Title: At1g02890, AAA-type ATPase family protein in Arabidopsis thaliana

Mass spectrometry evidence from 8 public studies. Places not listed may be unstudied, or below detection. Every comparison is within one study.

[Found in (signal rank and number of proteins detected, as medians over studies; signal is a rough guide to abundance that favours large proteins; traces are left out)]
  root  rank 3600 of 7800 (2 studies, 3000 to 4200)
  seedling  rank 4100 of 6300 (2 studies, 3800 to 4300)
  seed  rank 5400 of 7800 (1 study)

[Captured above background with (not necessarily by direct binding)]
  click-enriched newly synthesized proteins from Arabidopsis thaliana seedlings; AHA-labelled click enrichment vs no-AHA control: 4.4× (n=4)
  biotin-labelled streptavidin pull-downs from transgenic Arabidopsis thaliana seedlings expressing nuclear TurboID-YFP; histone H2B-TurboID pull-down vs nuclear TurboID-YFP control: 2.8× (n=3)
  streptavidin pull-downs from 7-day-old Arabidopsis thaliana seedlings expressing TurboID-Venus-ROP6 vs streptavidin pull-downs from 7-day-old Arabidopsis thaliana seedlings expressing TurboID-YFP; TurboID-ROP6 pull-down vs TurboID-YFP alone, both mock-treated: 4.7× (n=3)